# Chlorocebus sabaeus SLAIN2 (SLAIN motif family member 2)

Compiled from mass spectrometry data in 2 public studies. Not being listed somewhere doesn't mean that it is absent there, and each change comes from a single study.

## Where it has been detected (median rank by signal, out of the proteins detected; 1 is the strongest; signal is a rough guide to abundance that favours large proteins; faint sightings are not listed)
• COS-7 cells: no. 3200 of 7900 (1 study)
• Vero E6 cells: no. 2500 of 4000 (1 study)
• Vero E6 cells (Chlorocebus sabaeus with Severe acute respiratory syndrome coronavirus 2): no. 2800 of 4300 (1 study)